Probable chitinase 2 (Cht2), Drosophila melanogaster

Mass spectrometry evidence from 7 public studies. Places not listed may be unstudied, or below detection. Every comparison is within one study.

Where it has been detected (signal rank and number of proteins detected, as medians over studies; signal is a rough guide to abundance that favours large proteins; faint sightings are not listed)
* larva — #1900 of 5100 (2 studies, 1300 to 2400)
* prepupa — #2300 of 6900 (1 study)
* S2R+ cells — #2600 of 4200 (1 study)
* testis — #3500 of 5700 (1 study)
* head — #3700 of 5800 (2 studies, 3000 to 4300)

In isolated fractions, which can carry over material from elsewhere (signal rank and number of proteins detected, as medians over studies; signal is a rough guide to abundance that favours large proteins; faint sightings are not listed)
* Kc167 cells, nucleus — #940 of 3600 (1 study)